# Urinary metabolites of Swiss Webster mice mono-colonized with Clostridium sporogenes

Germ-free adult male Swiss Webster mice were colonized with Clostridium sporogenes alone and sampled four weeks later. This anaerobe ferments amino acids by Stickland reactions and reduces aromatic amino acids to products such as phenylpropionic acid. Urinary metabolites were annotated by retention time and mass against authentic standards.

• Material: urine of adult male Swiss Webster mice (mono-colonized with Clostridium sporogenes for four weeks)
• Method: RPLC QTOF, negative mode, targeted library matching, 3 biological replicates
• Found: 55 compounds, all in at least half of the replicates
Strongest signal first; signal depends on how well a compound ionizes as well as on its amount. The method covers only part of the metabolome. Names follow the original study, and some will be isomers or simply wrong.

Hippuric acid; Cinnamoylglycine; Isovalerylglycine; Hexanoylglycine; 2,6-Dihydroxybenzoic acid; Taurine; N-Formylmethionine; Methylmaleic acid or Itaconic acid; 2-Hydroxyhippuric acid; Aconitic acid; 5-Sulfosalicylic acid; 3-Phenylpropionylglycine; Arabinose; Gluconic acid; 4-Pyridoxic acid; Thioacetic acid.
Isethionic acid; Xanthurenic acid; N-Butyrylglycine; Allantoin; Tiglylglycine; Kynurenic acid; Pantothenic acid; N-(2-Furoyl)glycine; Catechol; Methylmalonic acid or Succinic acid; N-Acetylmethionine; Quinic acid; Pyruvic acid; Pyroglutamic acid; Glucuronic acid; Galactitol or Mannitol.
Glycerol 2-phosphate; Deoxyuridine; 4-Hydroxybenzoic acid; 6-Hydroxynicotinic acid; Methyl beta-galactoside; 4-Hydroxybenzaldehyde; N-Acetylglutamic acid; 5-Aminopentanoic acid or Betaine; 2,4-Dihydroxybutanoic acid; Arabitol or Xylitol; Pentadecanoic acid; Uracil; 2-Isopropylmalic acid; 8-Hydroxyquinoline or Indole-3-carboxaldehyde; Galactaric acid or Saccharic acid; 2-Deoxyglucose.
2-Hydroxy-3-methylpentanoic acid or 2-Hydroxy-4-methylpentanoic acid; Linoleic acid; Gulonic acid gamma-lactone; N-Acetylneuraminic acid; Octanoylglycine; Lysine; Tartaric acid: found in 2 of 3.

Hippuric acid leads, with cinnamoylglycine second and 3-phenylpropionylglycine present at a much lower level. These are glycine conjugates of aromatic acids made from phenylalanine, the pathway this bacterium is known for.